Rhodotorula toruloides RHTO_04543, Aldehyde dehydrogenase

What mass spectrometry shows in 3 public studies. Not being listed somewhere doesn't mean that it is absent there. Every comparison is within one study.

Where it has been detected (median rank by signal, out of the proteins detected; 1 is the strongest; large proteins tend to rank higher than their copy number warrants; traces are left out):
* cultured cells; no. 850 of 2800 (3 studies, 450 to 890)

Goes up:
* 120 h stationary phase vs 48 h exponential phase — Rhodotorula toruloides cells grown on xylose in batch bioreactors — 1.9× (n=3)
* 168 h late stationary phase vs 48 h exponential phase — Rhodotorula toruloides cells grown on xylose in batch bioreactors — 1.9× (n=3)